## Dync1li1 – Cytoplasmic dynein 1 light intermediate chain 1 in Mus musculus [Q8R1Q8] (entries 1 to 264 of 528)

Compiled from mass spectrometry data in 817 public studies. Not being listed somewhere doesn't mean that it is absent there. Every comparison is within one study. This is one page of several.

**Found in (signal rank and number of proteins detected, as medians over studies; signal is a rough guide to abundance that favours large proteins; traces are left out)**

- B16 cells  #280 of 5600 (1 study)
- spinal cord neural stem cells  #340 of 5400 (1 study)
- liver sinusoidal endothelial cells  #380 of 6500 (1 study)
- lung fibroblasts  #420 of 7100 (1 study)
- cortical neurons (Mus musculus with West Nile virus)  #360 of 4800 (1 study)
- midbrain  #380 of 5100 (1 study)
- cultured hippocampal neurons  #350 of 4400 (1 study)
- cancer-associated fibroblasts  #400 of 5500 (1 study)
- peripheral nerve  #310 of 2900 (1 study)
- prefrontal cortex  #440 of 5600 (4 studies, 300 to 550)
- B16-F10 cells  #510 of 7400 (1 study)
- primary neurons  #440 of 5000 (2 studies, 380 to 480)
- LLC cells  #450 of 5500 (1 study)
- neural retina  #500 of 6200 (2 studies, 360 to 630)
- hippocampal neurons  #560 of 7300 (2 studies, 540 to 590)
- ventral tegmental area  #380 of 3200 (1 study)
- cortico-hippocampal neurons  #420 of 3800 (1 study)
- mixed forebrain culture  #400 of 3300 (1 study)
- dorsal root ganglion  #620 of 7900 (3 studies, 410 to 660)
- glomeruli  #700 of 9700 (1 study)
- embryonic cerebral cortex  #560 of 6200 (2 studies, 420 to 710)
- kidney glomerulus  #710 of 8800 (1 study)
- BMA3.1A7 cells  #560 of 5500 (1 study)
- embryo head  #670 of 7400 (1 study)
- 3T3-L1 adipocytes  #430 of 3000 (1 study)
- skin fibroblasts  #590 of 5400 (1 study)
- liver endothelial cells  #530 of 4100 (1 study)
- medial prefrontal cortex  #420 of 2400 (1 study)
- thalamus  #620 of 5200 (2 studies, 570 to 670)
- forebrain excitatory neurons  #600 of 4700 (1 study)
- brain  #600 of 4400 (46 studies, middle half 460 to 780)
- bEnd.3 cells  #660 of 5300 (2 studies, 570 to 750)
- striatum  #630 of 4700 (11 studies, middle half 540 to 760)
- pericytes  #650 of 5000 (1 study)
- forebrain  #630 of 4700 (2 studies, 450 to 820)
- cardiac endothelial cells  #430 of 2100 (1 study)
- hippocampus  #600 of 4100 (48 studies, middle half 480 to 750)
- retina  #530 of 3000 (16 studies, middle half 420 to 770)
- brainstem  #680 of 5000 (2 studies, 640 to 720)
- LM3 cells  #730 of 5800 (1 study)
- mast cells  #790 of 6600 (1 study)
- cortical neurons  #680 of 4900 (9 studies, middle half 490 to 780)
- nucleus pulposus  #640 of 4300 (1 study)
- corpus callosum  #700 of 5100 (2 studies, 590 to 810)
- AML cells  #750 of 5600 (1 study)
- cerebral cortex  #670 of 4400 (16 studies, middle half 530 to 750)
- sciatic nerve  #740 of 5500 (6 studies, 300 to 1000)
- pancreatic islets  #760 of 5700 (6 studies, 620 to 1300)
- BV-2 cells  #780 of 6000 (5 studies, 420 to 1100)
- lymph node T cells  #840 of 7000 (1 study)
- diaphragm  #790 of 6100 (1 study)
- olfactory bulb  #610 of 3600 (3 studies, 510 to 670)
- tenocytes  #800 of 6200 (1 study)
- aortic arch  #450 of 1900 (2 studies, 280 to 620)
- cultured microglia  #870 of 7000 (1 study)
- lung neutrophils  #660 of 4000 (2 studies, 630 to 690)
- MIN6 cells  #790 of 5600 (2 studies, 420 to 1200)
- posterior presomitic mesoderm  #900 of 7400 (1 study)
- neocortex  #760 of 5100 (1 study)
- C2C12 cells  #820 of 6100 (2 studies, 800 to 850)
- IMG microglial cells  #930 of 7700 (2 studies, 900 to 970)
- somites  #930 of 7500 (1 study)
- thoracic aorta  #960 of 7900 (1 study)
- frontal cortex  #710 of 4200 (3 studies, 660 to 850)
- lung adenocarcinoma cells  #810 of 5500 (1 study)
- ML-1 cells  #910 of 7000 (1 study)
- spinal cord  #620 of 3300 (5 studies, 570 to 830)
- paw skin  #910 of 6900 (2 studies, 780 to 1000)
- late 2-cell embryo  #800 of 5200 (2 studies, 650 to 950)
- hypothalamus  #690 of 3900 (9 studies, middle half 650 to 810)
- iKras PDAC cells  #800 of 5100 (1 study)
- bone marrow-derived macrophages  #800 of 5100 (11 studies, middle half 660 to 970)
- anterior presomitic mesoderm  #980 of 7500 (1 study)
- podocytes  #830 of 5500 (2 studies, 740 to 930)
- lymph node fibroblastic reticular cells  #590 of 2800 (1 study)
- spermatocytes  #950 of 7000 (1 study)
- lung tumor  #810 of 5000 (2 studies, 780 to 830)
- CLU177 cells  #730 of 4100 (1 study)
- ear dermis  #510 of 2000 (1 study)
- MEF cells  #830 of 5100 (1 study)
- kidney tubules  #910 of 6100 (2 studies, 900 to 920)
- calvarial osteoblasts  #820 of 4800 (1 study)
- cortex  #590 of 2500 (5 studies, 150 to 1100)
- reprogrammed hepatocytes  #720 of 3800 (1 study)
- lens fiber cells  #560 of 2300 (1 study)
- neural progenitor cells  #800 of 4600 (2 studies, 500 to 1100)
- lung  #860 of 5400 (20 studies, middle half 690 to 1200)
- neuroblastoma tumor  #1100 of 8200 (2 studies, 1000 to 1100)
- MutuDC cells  #950 of 6400 (1 study)
- gastric epithelial cells  #780 of 4400 (1 study)
- adipose tissue  #960 of 6500 (1 study)
- back skin dermis  #520 of 1900 (1 study)
- γδT17 cells  #940 of 6100 (1 study)
- gonadal white adipocytes  #1000 of 7600 (1 study)
- embryonic fibroblasts  #840 of 4800 (26 studies, middle half 660 to 1000)
- MII oocytes  #870 of 5200 (3 studies, 800 to 1200)
- mini-oocytes  #950 of 6000 (1 study)
- left ventricle  #850 of 4700 (6 studies, 680 to 1200)
- intestinal villus  #400 of 1000 (1 study)
- spleen T cells  #720 of 3300 (1 study)
- gastruloids  #880 of 5000 (1 study)
- osteoclasts  #730 of 3400 (1 study)
- germinal vesicle oocytes  #770 of 3800 (2 studies, 700 to 830)
- fetal liver HSPCs  #770 of 3800 (1 study)
- spinal cord macrophages  #1100 of 8400 (1 study)
- Hoxb8-derived macrophages  #900 of 5100 (2 studies, 760 to 1000)
- inhibitory forebrain neurons  #770 of 3800 (1 study)
- RAW264.7 cells  #790 of 3800 (6 studies, 440 to 1300)
- oocytes  #670 of 2800 (6 studies, 330 to 1000)
- small cell lung cancer cells  #970 of 5700 (1 study)
- cortical cultures (Mus musculus with Human alphaherpesvirus 1)  #820 of 4100 (1 study)
- blood basophils  #780 of 3700 (1 study)
- cytotoxic T cells  #1000 of 6600 (5 studies, 830 to 1400)
- late 1-cell embryo  #940 of 5200 (2 studies, 800 to 1100)
- glomerular endothelial cells  #820 of 4000 (1 study)
- CGR8 cells  #1000 of 6000 (1 study)
- hippocampal CA pyramidal cell layer  #790 of 3800 (1 study)
- TtT/GF cells  #570 of 2000 (1 study)
- Th2 cells  #1100 of 7200 (2 studies)
- preosteoclasts  #970 of 5600 (1 study)
- blood progenitor cells  #1200 of 8300 (1 study)
- bone marrow inflammatory monocytes  #1100 of 6700 (1 study)
- right ventricle  #910 of 4800 (4 studies, 530 to 1300)
- fibroblasts  #1100 of 6400 (2 studies, 780 to 1300)
- lens  #740 of 3100 (2 studies, 660 to 810)
- Paneth cells (Mus musculus with Salmonella enterica)  #900 of 4600 (1 study)
- muscle satellite cells  #690 of 2700 (1 study)
- colon (Mus musculus with Citrobacter rodentium)  #920 of 4700 (1 study)
- motor cortex  #610 of 2100 (1 study)
- mesangial cells  #800 of 3500 (1 study)
- Paneth cells  #920 of 4600 (1 study)
- pancreatic cancer cells  #1200 of 7100 (1 study)
- retinal progenitor cells  #950 of 4700 (1 study)
- muscle stem cells  #1100 of 5900 (2 studies, 890 to 1200)
- pancreas  #1200 of 7000 (3 studies, 990 to 1200)
- activated B cells  #1200 of 7800 (2 studies, 1100 to 1400)
- right atrium  #1000 of 5500 (2 studies, 970 to 1100)
- NCU10K cells  #850 of 3600 (1 study)
- spleen B cells  #1100 of 5900 (2 studies)
- immortalized macrophages  #840 of 3400 (2 studies, 790 to 900)
- cardiomyocytes  #900 of 3900 (2 studies, 650 to 1200)
- J774A.1 cells  #1100 of 5900 (1 study)
- pluripotent stem cells  #1200 of 7000 (1 study)
- peritoneal macrophages  #1200 of 6800 (1 study)
- Ba/F3 cells  #1000 of 4900 (3 studies, 870 to 1100)
- nucleus accumbens  #600 of 1700 (4 studies, 470 to 630)
- left atrium  #1100 of 5300 (2 studies)
- small intestine  #1100 of 6000 (2 studies, 930 to 1300)
- primary myoblasts  #1000 of 5000 (2 studies, 840 to 1300)
- cortical cultures  #760 of 2700 (2 studies, 570 to 960)
- NIH-3T3 cells  #1000 of 4900 (7 studies, 730 to 1500)
- astrocytes  #1200 of 6800 (2 studies, 820 to 1600)
- epididymal white adipose tissue  #1000 of 4800 (5 studies, 640 to 1500)
- heart left ventricle  #800 of 2900 (7 studies, 670 to 1100)
- spermatogonia  #1200 of 5900 (2 studies, 720 to 1600)
- head  #1100 of 5800 (1 study)
- natural killer cells  #1000 of 4600 (2 studies, 820 to 1200)
- B cells  #1200 of 6800 (2 studies, 1100 to 1300)
- dentate gyrus granule cell layer  #920 of 3700 (1 study)
- kidney  #1100 of 5100 (25 studies, middle half 930 to 1300)
- embryonic stem cells  #1100 of 4900 (26 studies, middle half 920 to 1200)
- macrophages  #1100 of 5500 (2 studies, 1100 to 1200)
- thymus  #1300 of 7800 (3 studies, 1100 to 1500)
- NSC-34 cells  #1200 of 6300 (1 study)
- neural stem cells  #980 of 4000 (3 studies, 900 to 1200)
- lacrimal gland  #600 of 1500 (1 study)
- cone photoreceptors  #520 of 1100 (1 study)
- CD8+ T cells  #1300 of 6500 (15 studies, middle half 1200 to 1500)
- caudate putamen  #610 of 1500 (1 study)
- glomerulus  #1000 of 4200 (5 studies, 770 to 1400)
- heart  #960 of 3600 (33 studies, middle half 780 to 1200)
- spleen  #1300 of 6300 (12 studies, middle half 920 to 1800)
- submandibular gland  #1000 of 3900 (1 study)
- embryo  #1200 of 5400 (2 studies, 1100 to 1300)
- soleus muscle  #1100 of 4800 (5 studies, 940 to 1700)
- Hoxb8-FL cells  #820 of 2600 (1 study)
- T cells  #1300 of 6100 (3 studies, 830 to 1400)
- E0771 cells  #1300 of 6000 (1 study)
- cerebellum  #970 of 3600 (11 studies, middle half 750 to 1000)
- medial forebrain bundle  #620 of 1500 (1 study)
- CD4+ T cells  #1300 of 6100 (9 studies, middle half 1100 to 1500)
- alveolar macrophages  #1000 of 4000 (1 study)
- induced regulatory T cells  #1000 of 3800 (1 study)
- bone marrow neutrophils  #1000 of 4000 (3 studies, 650 to 1200)
- C2C12 myotubes  #1000 of 3700 (4 studies, 840 to 1700)
- full-grown oocytes  #930 of 3200 (2 studies, 800 to 1100)
- Pfa1 cells  #1100 of 4100 (1 study)
- stomach  #1500 of 7700 (3 studies, 1400 to 1700)
- colon epithelial cells  #1200 of 4700 (5 studies, 820 to 1700)
- ovary  #1400 of 6900 (2 studies, 1300 to 1400)
- hippocampal slice culture  #710 of 1800 (1 study)
- cortical astrocytes  #1000 of 3900 (2 studies, 710 to 1400)
- RAW264.7 cells (Mus musculus with Streptococcus suis)  #900 of 2800 (1 study)
- bone marrow  #1300 of 6200 (3 studies, 1300 to 1800)
- dentate gyrus  #1000 of 3800 (2 studies, 750 to 1300)
- intestine  #1500 of 7600 (3 studies, 1300 to 1600)
- colon epithelium (Mus musculus with Citrobacter rodentium)  #1400 of 6300 (1 study)
- superior mesenteric artery  #850 of 2400 (1 study)
- heart infarct border zone  #930 of 2900 (1 study)
- Neuro-2a cells  #1400 of 6900 (3 studies, 970 to 1900)
- ventral mesencephalon  #670 of 1500 (1 study)
- immortalized bone marrow-derived macrophages  #1200 of 4400 (5 studies, 540 to 1300)
- leukemia stem cells  #1400 of 6100 (2 studies, 1000 to 1700)
- N9 microglia  #1400 of 6300 (1 study)
- Th17 cells  #1200 of 4600 (2 studies)
- AML12 cells  #1100 of 4100 (3 studies, 810 to 1100)
- kidney abscess (Mus musculus with Staphylococcus aureus)  #810 of 2100 (1 study)
- cortical thymic epithelial cells  #960 of 2900 (1 study)
- forearm bone  #1400 of 6400 (1 study)
- tail tendon  #860 of 2300 (1 study)
- sublingual gland  #1100 of 3900 (1 study)
- liver-recruited macrophages  #1200 of 4600 (1 study)
- 4-cell embryo  #810 of 2000 (3 studies, 750 to 980)
- distal colon  #1400 of 6000 (1 study)
- aorta  #1100 of 4000 (4 studies, 1000 to 1200)
- 8-cell embryo  #780 of 1900 (4 studies, 670 to 1000)
- large intestine  #1500 of 7300 (1 study)
- cardiac outflow tract  #1400 of 6200 (1 study)
- intestinal smooth muscle  #560 of 960 (1 study)
- muscle  #1100 of 3500 (2 studies, 700 to 1400)
- 2-cell embryo  #780 of 1800 (2 studies, 710 to 860)
- oocytes and preimplantation embryos  #930 of 2600 (1 study)
- spinal cord stem cell cultures  #1300 of 4900 (1 study)
- gonadal adipose tissue  #1500 of 6400 (1 study)
- subcutaneous white adipose tissue  #1400 of 6100 (3 studies, 1100 to 2200)
- jejunum  #1400 of 5400 (3 studies, 1300 to 2700)
- CT26 cells  #860 of 2100 (1 study)
- 1-cell embryo  #830 of 2000 (2 studies, 810 to 860)
- lung tumor-derived cells  #800 of 1800 (1 study)
- intestinal organoids  #1300 of 4600 (3 studies, 1100 to 1700)
- T-cell blasts  #1200 of 4100 (1 study)
- Pfa1 embryonic fibroblasts  #840 of 1900 (1 study)
- forepaw  #1100 of 3500 (1 study)
- middle cerebral artery  #630 of 1100 (1 study)
- bone marrow monocytes  #1200 of 4100 (1 study)
- femur  #1500 of 6200 (1 study)
- morula  #970 of 2400 (4 studies, 920 to 1100)
- ileum  #1200 of 3800 (2 studies, 1100 to 1300)
- pancreatic epithelial cells  #1400 of 5400 (1 study)
- granulosa cells  #1100 of 3200 (1 study)
- proximal colon  #1500 of 5900 (1 study)
- microglia  #1500 of 5600 (10 studies, middle half 1100 to 1900)
- cecum  #1300 of 4200 (1 study)
- gastrocnemius muscle  #1200 of 3400 (5 studies, 940 to 1600)
- mIMCD-3 cells  #1400 of 5100 (2 studies, 1200 to 1700)
- subcutaneous adipose tissue  #1600 of 6200 (2 studies, 1100 to 2100)
- kidney cortex  #840 of 1700 (2 studies, 740 to 950)
- hematopoietic progenitor cells  #1700 of 6600 (1 study)
- KPK cells  #1200 of 3700 (1 study)
- Purkinje cells  #1100 of 2600 (1 study)
- aortic root  #1000 of 2400 (1 study)
- metaphase II oocytes  #830 of 1600 (1 study)
- small mesenteric artery  #680 of 1100 (1 study)
- visceral adipose tissue  #1600 of 6300 (2 studies, 1100 to 2100)
- hepatoma cells  #1900 of 8600 (1 study)
- bone marrow pro/pre-B cells  #1300 of 4200 (1 study)
- naive CD8+ T cells  #1400 of 4700 (2 studies, 1200 to 1700)
- abscess interface (Mus musculus with Staphylococcus aureus)  #980 of 2200 (1 study)
- alveolar type 2 cells  #1300 of 3700 (1 study)
- blastocyst  #1400 of 4400 (3 studies, 1100 to 1900)
- pelvis  #1700 of 6100 (1 study)
- splenic red pulp macrophages  #1700 of 6400 (1 study)
- blood myeloid cells  #1700 of 6000 (1 study)
- kidney medullary cells  #1400 of 4200 (1 study)